Title: UDP-N-acetylglucosamine (entries 1 to 151 of 303)

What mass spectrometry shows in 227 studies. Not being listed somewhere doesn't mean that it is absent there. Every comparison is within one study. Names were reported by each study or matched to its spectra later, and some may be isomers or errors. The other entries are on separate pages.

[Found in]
- liver (Mus musculus): 27 studies
- heart (Mus musculus): 12 studies
- infected red blood cells (Plasmodium falciparum with Homo sapiens): 11 studies
- kidney (Mus musculus): 9 studies
- K562 cells (Homo sapiens): 7 studies
- blood serum (Mus musculus): 6 studies
- lung (Mus musculus): 5 studies
- brain (Mus musculus): 5 studies
- blood plasma (Mus musculus): 5 studies
- cultured cells (Escherichia coli): 4 studies
- bone marrow-derived macrophages (Mus musculus): 4 studies
- cultured cells (Saccharomyces cerevisiae): 4 studies
- liver (Homo sapiens): 3 studies
- blood plasma (Homo sapiens): 3 studies
- left ventricle (Homo sapiens): 3 studies
- A549 cells (Homo sapiens): 3 studies
- hippocampus (Mus musculus): 3 studies
- liver (Rattus norvegicus): 3 studies
- cultured cells (Synechococcus elongatus): 3 studies
- pancreas (Homo sapiens): 2 studies
- induced neurons (Homo sapiens): 2 studies
- skeletal muscle (Homo sapiens): 2 studies
- A375 cells (Homo sapiens): 2 studies
- cerebellum (Homo sapiens): 2 studies
- HEK293 cells (Homo sapiens): 2 studies
- placenta (Mus musculus): 2 studies
- skeletal muscle (Mus musculus): 2 studies
- RAW264.7 cells (Mus musculus): 2 studies
- cecal contents (Mus musculus): 2 studies
- feces (Mus musculus): 2 studies
- CD8+ T cells (Mus musculus): 2 studies
- spleen (Mus musculus): 2 studies
- retina (Mus musculus): 2 studies
- small intestine (Mus musculus): 2 studies
- frontal cortex (Mus musculus): 2 studies
- heart (Rattus norvegicus): 2 studies
- cultured cells (Salmonella enterica): 2 studies
- inflorescence (Arabidopsis thaliana): 1 study
- leaf (Arabidopsis thaliana): 1 study
- root (Arabidopsis thaliana): 1 study
- cultured cells (Auxenochlorella protothecoides): 1 study
- cultured cells (Bacillus subtilis): 1 study
- blood plasma (Bos taurus): 1 study
- uterine fluid (Bos taurus): 1 study
- L1 larva (Caenorhabditis elegans): 1 study
- duodenum (Canis lupus familiaris): 1 study
- ileum (Canis lupus familiaris): 1 study
- colon (Canis lupus familiaris): 1 study
- rectum (Canis lupus familiaris): 1 study
- mother bulb (Corydalis yanhusuo): 1 study
- son bulb (Corydalis yanhusuo): 1 study
- CHO cells (Cricetulus griseus): 1 study
- cultured cells (Cryptococcus neoformans): 1 study
- embryo (Danio rerio): 1 study
- larva (Danio rerio): 1 study
- whole body (Drosophila melanogaster): 1 study
- head (Drosophila melanogaster): 1 study
- larva (Drosophila melanogaster): 1 study
- MDA-MB-468 cells (Homo sapiens): 1 study
- saliva (Homo sapiens): 1 study
- keratinocytes (Homo sapiens): 1 study
- melanoma cells (Homo sapiens): 1 study
- fibroblasts (Homo sapiens): 1 study
- pluripotent stem cells (Homo sapiens): 1 study
- prostate (Homo sapiens): 1 study
- PC-3 cells (Homo sapiens): 1 study
- HTR-8/SVneo cells (Homo sapiens): 1 study
- platelets (Homo sapiens): 1 study
- MCF7 cells (Homo sapiens): 1 study
- NCI/ADR-RES cells (Homo sapiens): 1 study
- 8988T cells (Homo sapiens): 1 study
- blood platelets (Homo sapiens): 1 study
- red blood cells (Homo sapiens): 1 study
- HT-1080 cells (Homo sapiens): 1 study
- HK-2 cells (Homo sapiens): 1 study
- 786-O cells (Homo sapiens): 1 study
- 786-M1A cells (Homo sapiens): 1 study
- 786-M2A cells (Homo sapiens): 1 study
- HOG cells (Homo sapiens): 1 study
- brain organoids (Homo sapiens): 1 study
- MOLM-13 cells (Homo sapiens): 1 study
- midbrain organoids (Homo sapiens): 1 study
- neutrophils (Homo sapiens): 1 study
- hPSC-derived Schwann cells (Homo sapiens): 1 study
- UOK262 cells (Homo sapiens): 1 study
- A549 cells (Homo sapiens with Rickettsia parkeri): 1 study
- inferior temporal gyrus (Homo sapiens): 1 study
- ICC21 cells (Homo sapiens): 1 study
- prostate tumor xenograft (Homo sapiens with Mus musculus): 1 study
- blood serum (Homo sapiens): 1 study
- colorectal cancer cells (Homo sapiens): 1 study
- rectal tumor (Homo sapiens): 1 study
- KURAMOCHI cells (Homo sapiens): 1 study
- xenograft tumor (Homo sapiens with Mus musculus): 1 study
- cortical organoids (Homo sapiens): 1 study
- primary tumor (Homo sapiens): 1 study
- metastatic tumor (Homo sapiens): 1 study
- JHOC-5 cells (Homo sapiens): 1 study
- skin-derived cells (Homo sapiens): 1 study
- U2OS cells (Homo sapiens): 1 study
- BT-474 cells (Homo sapiens): 1 study
- pulmonary artery smooth muscle cells (Homo sapiens): 1 study
- lymphoblastoid cells (Homo sapiens): 1 study
- lung tumor (Homo sapiens): 1 study
- MIA PaCa-2 cells (Homo sapiens): 1 study
- blood (Homo sapiens): 1 study
- CAL-51 cells (Homo sapiens): 1 study
- A375-VR cells (Homo sapiens): 1 study
- SEM cells (Homo sapiens): 1 study
- natural killer cells (Homo sapiens): 1 study
- H1299 cells (Homo sapiens): 1 study
- A-498 cells (Homo sapiens): 1 study
- UMRC-2 cells (Homo sapiens): 1 study
- UMRC-6 cells (Homo sapiens): 1 study
- clear cell renal cell carcinoma (Homo sapiens): 1 study
- kidney (Homo sapiens): 1 study
- right atrium (Homo sapiens): 1 study
- right ventricle (Homo sapiens): 1 study
- lymphoblastoid cell lines (Homo sapiens): 1 study
- neural progenitor cells (Homo sapiens): 1 study
- iPSC-derived forebrain neurons (Homo sapiens): 1 study
- 143B cells (Homo sapiens): 1 study
- 143B cells (Homo sapiens with Saccharomyces cerevisiae): 1 study
- MDS-L cells (Homo sapiens): 1 study
- glioma stem cells (Homo sapiens): 1 study
- pupa (Megachile rotundata): 1 study
- cecal contents (Mesocricetus auratus): 1 study
- juvenile (Metacarcinus magister): 1 study
- RAW264.7 cells (Mus musculus with murine norovirus 1): 1 study
- bone marrow (Mus musculus): 1 study
- tumor interstitial fluid (Mus musculus): 1 study
- kidney cortex (Mus musculus): 1 study
- quadriceps muscle (Mus musculus): 1 study
- cecal contents (Mus musculus with Bacteroides thetaiotaomicron with Clostridium sporogenes with Escherichia coli): 1 study
- cecal contents (Mus musculus with Bacteroides thetaiotaomicron with Clostridium sporogenes with Escherichia coli with Clostridioides difficile): 1 study
- podocytes (Mus musculus): 1 study
- hypothalamus (Mus musculus): 1 study
- medulla (Mus musculus): 1 study
- midbrain (Mus musculus): 1 study
- olfactory bulb (Mus musculus): 1 study
- pons (Mus musculus): 1 study
- thalamus (Mus musculus): 1 study
- basal ganglia (Mus musculus): 1 study
- brown adipose tissue (Mus musculus): 1 study
- CD4+ T cells (Mus musculus): 1 study
- peritoneal macrophages (Mus musculus): 1 study
- peritoneal macrophages (Mus musculus with Homo sapiens): 1 study
- stress erythroid progenitors (Mus musculus): 1 study
- red blood cells (Mus musculus): 1 study
- duodenum (Mus musculus): 1 study
- skeletal muscle (tibialis anterior) (Mus musculus): 1 study